**Homo sapiens STK3 (Serine/threonine-protein kinase 3) (entries 1 to 239 of 479)**

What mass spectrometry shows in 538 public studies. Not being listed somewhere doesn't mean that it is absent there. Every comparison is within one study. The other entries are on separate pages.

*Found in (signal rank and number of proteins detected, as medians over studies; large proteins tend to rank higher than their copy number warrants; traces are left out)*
- Capan-2 cells: rank 570 of 4900 (1 study)
- HPAF-II cells: rank 640 of 4900 (1 study)
- trophoblast stem cells: rank 880 of 5200 (2 studies, 710 to 1000)
- NCI-H1568 cells: rank 1000 of 7200 (1 study)
- HaCaT cells (Homo sapiens with Human alphaherpesvirus 1): rank 1000 of 5800 (1 study)
- A549-hACE2 cells: rank 1200 of 6700 (1 study)
- A549-hACE2 cells (Homo sapiens with Severe acute respiratory syndrome coronavirus 2): rank 1200 of 6700 (1 study)
- luminal progenitor cells: rank 1100 of 5800 (1 study)
- placenta barrier model: rank 1300 of 7000 (1 study)
- HFFF-TERT fibroblasts (Homo sapiens with Human betaherpesvirus 5): rank 1400 of 7000 (2 studies, 1300 to 1400)
- BT-549 cells: rank 1300 of 5900 (4 studies, 690 to 2000)
- A-498 cells: rank 1500 of 7400 (1 study)
- B-ALL cells: rank 740 of 1800 (1 study)
- urothelial cells (Homo sapiens with BK polyomavirus): rank 1600 of 7500 (1 study)
- HCC1937 cells: rank 1200 of 4100 (1 study)
- SCC13 cells: rank 1200 of 4400 (1 study)
- NCI-H929 cells: rank 1700 of 8500 (1 study)
- BT-20 cells: rank 1500 of 6000 (2 studies, 1300 to 1600)
- A549 cells (Homo sapiens with Simian adenovirus Y25 with Severe acute respiratory syndrome coronavirus 2): rank 1500 of 6400 (1 study)
- EGI-1 cells: rank 1400 of 5800 (1 study)
- urothelial cells: rank 1700 of 7500 (1 study)
- JJN-3 cells: rank 1800 of 8400 (1 study)
- ABC-1 cells: rank 1100 of 3300 (1 study)
- glioblastoma cells: rank 1900 of 8700 (2 studies, 1800 to 2000)
- COR-L24 cells: rank 2000 of 8500 (1 study)
- liver endothelial cells: rank 2000 of 8400 (1 study)
- articular chondrocytes: rank 1900 of 7200 (1 study)
- cancer cell lines: rank 1800 of 6900 (2 studies, 1600 to 2100)
- metastatic pancreatic ductal adenocarcinoma tumor: rank 1900 of 7000 (1 study)
- THP-1 macrophages (Homo sapiens with Vaccinia virus): rank 1900 of 7200 (1 study)
- Merkel cell carcinoma xenograft tumor (Homo sapiens with Mus musculus): rank 2300 of 11000 (1 study)
- HFFF-TERT fibroblasts (Homo sapiens with human cytomegalovirus): rank 1700 of 5800 (1 study)
- HFFF-TERT fibroblasts (Homo sapiens with Vaccinia virus): rank 1900 of 6900 (2 studies, 1900 to 2000)
- soleus muscle: rank 1800 of 5800 (1 study)
- H441 cells: rank 2000 of 7600 (3 studies, 1600 to 4000)
- Ewing sarcoma xenograft tumors (Homo sapiens with Mus musculus): rank 1800 of 5600 (1 study)
- adrenal gland: rank 2000 of 6900 (2 studies, 1900 to 2100)
- HFFF-TERT fibroblasts: rank 2000 of 6900 (2 studies, 1900 to 2100)
- prostate cancer organoids: rank 2000 of 7100 (1 study)
- cerebral organoids: rank 2100 of 7300 (2 studies, 1700 to 2500)
- GSC456 glioblastoma stem cells: rank 2100 of 7000 (1 study)
- Hs 578T cells: rank 1900 of 5600 (2 studies, 560 to 3200)
- H1944 cells: rank 1300 of 2700 (1 study)
- pancreatic stroma: rank 1800 of 5300 (1 study)
- prostate cancer cells: rank 2500 of 9600 (1 study)
- fibroblasts (Homo sapiens with human cytomegalovirus): rank 2100 of 6600 (1 study)
- renal proximal tubular epithelial cells (Homo sapiens with BK polyomavirus): rank 2200 of 7500 (1 study)
- A431 cells: rank 2000 of 6200 (4 studies, 1600 to 3400)
- renal proximal tubular epithelial cells: rank 2300 of 7500 (1 study)
- TT cells: rank 2400 of 8100 (1 study)
- HaCaT cells: rank 2000 of 5800 (5 studies, 1100 to 3200)
- mesangial cells: rank 2200 of 6800 (1 study)
- coronary artery smooth muscle cells: rank 1700 of 4000 (1 study)
- LNCaP AI cells: rank 2200 of 6700 (1 study)
- SU.86.86 cells: rank 2400 of 7900 (1 study)
- T47D cells: rank 2000 of 5300 (4 studies, 1100 to 3000)
- cardiac fibroblasts: rank 1700 of 3900 (1 study)
- iPSC-derived retinal pigment epithelium: rank 2400 of 7600 (1 study)
- cardiac endothelial cells: rank 2500 of 8400 (1 study)
- fibroblasts (Homo sapiens with Murine respirovirus): rank 2300 of 7300 (1 study)
- fibroblasts: rank 2300 of 7000 (4 studies, 1900 to 3200)
- glioblastoma stem cells: rank 1600 of 3400 (1 study)
- aortic endothelial cells: rank 2600 of 8600 (1 study)
- MEL202 R625G-DEG cells: rank 2500 of 7900 (1 study)
- cancer-associated fibroblasts: rank 2300 of 6700 (2 studies, 2000 to 2600)
- foreskin fibroblasts: rank 2400 of 7200 (1 study)
- T-ALL cells: rank 2400 of 7500 (1 study)
- low-grade serous ovarian carcinoma cell lines: rank 2100 of 5500 (1 study)
- synovial membrane: rank 2400 of 7000 (1 study)
- ovarian tumor: rank 2500 of 7300 (3 studies, 2000 to 2700)
- mammary epithelial and breast cancer cell lines: rank 1900 of 4300 (1 study)
- A2780 cells: rank 2500 of 7300 (3 studies, 1800 to 4700)
- placental villi (Homo sapiens with Zika virus): rank 1600 of 3200 (1 study)
- low-grade serous ovarian cancer cells: rank 1700 of 3400 (1 study)
- JHOC-5 cells: rank 2400 of 6900 (2 studies, 2200 to 2600)
- OVCAR-8 cells: rank 2300 of 6300 (2 studies, 1600 to 3100)
- keratinocytes: rank 1900 of 4200 (5 studies, 1600 to 2400)
- tonsil: rank 2100 of 5000 (1 study)
- retinal pigment epithelium: rank 2500 of 7100 (1 study)
- glioma stem cells: rank 2700 of 8500 (2 studies, 990 to 4400)
- placental villi: rank 1700 of 3200 (1 study)
- HMC3 cells: rank 2700 of 8100 (2 studies, 1800 to 3500)
- brain endothelial cells: rank 2700 of 8500 (1 study)
- PSN1 cells: rank 2800 of 8900 (1 study)
- fibroblasts (Homo sapiens with Human betaherpesvirus 5): rank 2500 of 6900 (1 study)
- blood outgrowth endothelial cells: rank 2700 of 8300 (1 study)
- lung endothelial cells: rank 2800 of 8500 (1 study)
- MOLM-13 cells: rank 2500 of 6600 (2 studies, 2400 to 2500)
- Panc 10.05 cells: rank 2200 of 5500 (1 study)
- AsPC-1 cells: rank 2500 of 6700 (1 study)
- exocrine pancreas parenchyma: rank 2300 of 5900 (1 study)
- platelets: rank 1800 of 3500 (3 studies, 1400 to 1900)
- bronchial epithelial cells (Homo sapiens with Severe acute respiratory syndrome-related coronavirus): rank 2300 of 5400 (1 study)
- ERα-CALUX cells: rank 2100 of 4700 (1 study)
- A431/CCKBR cells: rank 1800 of 3500 (1 study)
- iPSC-derived cardiomyocytes: rank 2400 of 6200 (3 studies, 2200 to 3700)
- A549 cells (Homo sapiens with Severe acute respiratory syndrome coronavirus 2): rank 2400 of 6000 (2 studies, 2100 to 2700)
- colorectal tumor: rank 2800 of 8000 (2 studies, 2300 to 3300)
- SW480 cells: rank 2600 of 7200 (4 studies, 1200 to 3400)
- VCaP cells: rank 2600 of 7100 (1 study)
- exocrine pancreas: rank 2600 of 6700 (1 study)
- 1321N1 cells: rank 3300 of 11000 (1 study)
- bronchial epithelial cells (Homo sapiens with Severe acute respiratory syndrome coronavirus 2): rank 2300 of 5400 (1 study)
- Calu-3 cells (Homo sapiens with Severe acute respiratory syndrome coronavirus 2): rank 2700 of 7500 (2 studies, 1500 to 3900)
- tear fluid: rank 1800 of 3100 (3 studies, 1600 to 1800)
- OMM2.5 cells: rank 1800 of 3400 (1 study)
- U2OS cells: rank 2800 of 7500 (8 studies, middle half 2500 to 3700)
- KYSE-270 cells: rank 2900 of 8300 (1 study)
- HCT116 cells: rank 2600 of 6500 (20 studies, middle half 2100 to 3100)
- ES-2 cells: rank 2200 of 4800 (1 study)
- synovial fibroblasts: rank 2500 of 6000 (1 study)
- kidney: rank 2600 of 6400 (1 study)
- KURAMOCHI cells: rank 2300 of 5100 (1 study)
- SaOS-2 cells: rank 2400 of 5400 (2 studies, 1700 to 3100)
- LPS141 cells: rank 3000 of 8200 (1 study)
- HEL cells: rank 2400 of 5500 (1 study)
- BT40 cells: rank 2300 of 4600 (1 study)
- hTERT RPE-1 cells: rank 2900 of 7800 (2 studies, 2700 to 3200)
- skin fibroblasts: rank 2100 of 4100 (3 studies, 2000 to 4100)
- cholangiocytes: rank 2900 of 7500 (1 study)
- NCI-H660 cells: rank 3300 of 9500 (1 study)
- neural progenitor cells: rank 2900 of 7500 (2 studies, 2800 to 3000)
- HFF-1 cells: rank 2900 of 7200 (2 studies, 2600 to 3200)
- U1 cells (Homo sapiens with Human immunodeficiency virus 1): rank 2700 of 6400 (1 study)
- BJ-5ta cells: rank 2700 of 6400 (1 study)
- lung adenocarcinoma cells: rank 2900 of 7100 (2 studies, 1500 to 4300)
- NIH:OVCAR-3 cells: rank 2400 of 4900 (1 study)
- MRC-5 cells: rank 2300 of 4700 (2 studies, 2000 to 2700)
- SW1990 cells: rank 2900 of 7000 (1 study)
- Ewing sarcoma cells: rank 2900 of 7300 (1 study)
- colon cancer cells: rank 2700 of 6100 (1 study)
- MDA-MB-468 cells: rank 3200 of 8800 (2 studies, 2300 to 4100)
- A375 cells: rank 2700 of 6200 (10 studies, middle half 2200 to 3300)
- skeletal muscle myotubes: rank 2000 of 3300 (1 study)
- NCI-H292 cells: rank 2700 of 6000 (1 study)
- THP-1 macrophages: rank 2500 of 5200 (4 studies, 1700 to 3000)
- MelJuSo cells: rank 2400 of 5000 (2 studies, 2300 to 2600)
- Flp-In T-REx 293 cells: rank 3100 of 8300 (1 study)
- Ishikawa cells: rank 2500 of 5400 (2 studies, 2400 to 2700)
- iPSC-derived neurons: rank 2900 of 6900 (3 studies, 2300 to 3300)
- A549 cells: rank 3000 of 7400 (15 studies, middle half 2600 to 3700)
- H226 cells: rank 2000 of 3100 (1 study)
- kidney endothelial cells: rank 3200 of 8500 (1 study)
- colon organoids: rank 2300 of 4500 (2 studies, 1300 to 3400)
- cultured cancer cells: rank 3200 of 8300 (1 study)
- N/TERT-1 keratinocytes: rank 2900 of 6900 (1 study)
- MDA-MB-415 cells: rank 2200 of 4000 (1 study)
- HUVEC: rank 3300 of 8900 (2 studies, 2500 to 4100)
- organotypic epidermis: rank 2900 of 6700 (1 study)
- urinary bladder: rank 2400 of 4600 (1 study)
- SK-MEL-147 cells: rank 3200 of 8000 (1 study)
- MCF-7 cells: rank 2900 of 6700 (18 studies, middle half 2300 to 3500)
- dermal microvascular endothelial cells: rank 2900 of 6500 (1 study)
- alveolar type 2 epithelial cells: rank 1800 of 2600 (1 study)
- MRC-5 cells (Homo sapiens with Simian adenovirus Y25 with Severe acute respiratory syndrome coronavirus 2): rank 2700 of 5900 (1 study)
- MDA-MB-231 cells: rank 2700 of 5900 (15 studies, middle half 2500 to 3500)
- BLM cells: rank 3100 of 7700 (1 study)
- OCI cells: rank 1900 of 2900 (1 study)
- bone marrow mesenchymal stromal cells: rank 2700 of 5800 (1 study)
- BT-474 cells: rank 2800 of 6100 (3 studies, 1000 to 2900)
- NCI-H1650 cells: rank 2100 of 3300 (1 study)
- heart left ventricle: rank 3000 of 6800 (2 studies, 1500 to 4400)
- skin organoid epidermis: rank 3000 of 7100 (1 study)
- bronchial epithelial cells: rank 2700 of 5500 (1 study)
- fibroblastic foci: rank 1900 of 2700 (1 study)
- 22Rv1 cells: rank 3000 of 6700 (3 studies, 2500 to 3200)
- RC-K8 cells: rank 3200 of 7800 (1 study)
- IGROV1 cells: rank 2600 of 5200 (1 study)
- myocardium: rank 2800 of 6000 (1 study)
- MCF10A cells: rank 3100 of 7400 (3 studies, 1100 to 3800)
- U937 cells: rank 3000 of 6800 (2 studies, 2900 to 3200)
- hCMEC/D3 cells: rank 2700 of 5500 (2 studies, 2000 to 3400)
- giant cell tumor of bone cells: rank 3100 of 7000 (1 study)
- UPMD2 cells: rank 2100 of 3200 (1 study)
- PEO1 cells: rank 2900 of 6300 (1 study)
- pancreatic islets: rank 2800 of 5800 (2 studies, 2700 to 2900)
- 1BR3-hTERT cells: rank 3200 of 7400 (1 study)
- liver: rank 2900 of 6100 (2 studies, 2500 to 3200)
- monocyte-derived macrophages: rank 2800 of 5800 (4 studies, 2300 to 3700)
- HFF-1 cells (Homo sapiens with Human betaherpesvirus 5): rank 2600 of 5100 (1 study)
- neuroblastoma cells: rank 2300 of 3800 (1 study)
- SeAx cells: rank 2200 of 3500 (1 study)
- osteoblasts: rank 3100 of 7100 (1 study)
- embryoid bodies: rank 3200 of 7200 (1 study)
- iPSC-derived cardiac cells: rank 3100 of 6800 (1 study)
- breast: rank 3100 of 6600 (2 studies, 2800 to 3300)
- osteosarcoma cells: rank 3200 of 7100 (1 study)
- oral squamous cell carcinoma: rank 2600 of 4600 (1 study)
- valve interstitial cells: rank 3300 of 7600 (1 study)
- pancreatic tumor: rank 3500 of 8200 (2 studies, 3200 to 3700)
- OE19 cells: rank 2200 of 3200 (1 study)
- PNT1A cells: rank 2800 of 5300 (1 study)
- dental pulp stem cells: rank 2500 of 4400 (1 study)
- pancreatic cancer cell lines: rank 2300 of 3500 (1 study)
- HT-1080 cells: rank 3500 of 8200 (3 studies, 2500 to 5500)
- pleura: rank 2800 of 5500 (1 study)
- pancreatic tumor epithelium: rank 2200 of 3200 (1 study)
- intestinal epithelial cell monolayers: rank 2800 of 5500 (1 study)
- HPNE cells: rank 2700 of 4900 (1 study)
- OVCAR-3 cells: rank 3600 of 8700 (2 studies, 2400 to 4800)
- H1299 cells: rank 3400 of 7500 (2 studies, 2700 to 4000)
- SNU-C5 cells (Homo sapiens with Escherichia coli): rank 3700 of 9100 (1 study)
- KBM-7 cells: rank 3400 of 7500 (1 study)
- induced neurons: rank 3200 of 6700 (2 studies, 1300 to 5100)
- Jurkat cells: rank 3300 of 7100 (10 studies, middle half 3200 to 4100)
- HT-29 cells: rank 3600 of 8300 (4 studies, 2400 to 4000)
- enteroids: rank 3200 of 6300 (1 study)
- HEK293T cells: rank 3400 of 7300 (17 studies, middle half 2900 to 4000)
- GAMG cells: rank 3400 of 7400 (1 study)
- SNU-C5 cells: rank 3600 of 8000 (1 study)
- cultured breast cell line: rank 3300 of 6900 (1 study)
- cervical squamous cell carcinoma cells: rank 3200 of 6300 (1 study)
- MIA PaCa-2 cells: rank 3100 of 6100 (5 studies, 1800 to 4300)
- NCI-H2030 cells: rank 3200 of 6500 (2 studies, 3100 to 3300)
- SH-SY5Y cells: rank 3700 of 8700 (7 studies, 2700 to 5100)
- NLF cells: rank 2400 of 3600 (1 study)
- D283 Med cells: rank 3900 of 9600 (1 study)
- DKFZ-BT40 cells: rank 3000 of 5600 (1 study)
- AML cells: rank 3300 of 6600 (1 study)
- THP-1 cells: rank 3200 of 6200 (5 studies, 2400 to 4300)
- kidney cortex: rank 3200 of 6200 (1 study)
- LP-1 cells: rank 3700 of 8100 (1 study)
- DLD-1 cells: rank 3600 of 7800 (4 studies, 1700 to 4400)
- RKO cells: rank 3400 of 7100 (4 studies, 2200 to 3700)
- OECM-1 cells: rank 3300 of 6700 (1 study)
- lung: rank 3500 of 7300 (4 studies, 2300 to 3700)
- HCT-15 cells: rank 3200 of 5900 (2 studies, 3100 to 3200)
- iPSC-derived macrophages: rank 3500 of 7200 (2 studies)
- HFFF2 cells (Homo sapiens with Human betaherpesvirus 5): rank 3400 of 6800 (1 study)
- dermal fibroblasts: rank 3200 of 5800 (7 studies, 2000 to 3800)
- bone marrow mesenchymal stem cells: rank 3500 of 7100 (1 study)
- occipital artery: rank 2700 of 4200 (1 study)
- A375R cells: rank 3100 of 5600 (1 study)
- SKOV3-IP1 cells: rank 3300 of 6300 (1 study)
- Flp-In 293 cells: rank 3700 of 7700 (1 study)
- NALM-6 cells: rank 3800 of 8100 (1 study)
- iPSC-derived midbrain progenitor cells: rank 3400 of 6700 (1 study)
- MCF7 and T47D cells: rank 3600 of 7400 (1 study)
- mesenchymal stem cells: rank 3500 of 6900 (2 studies, 1900 to 5000)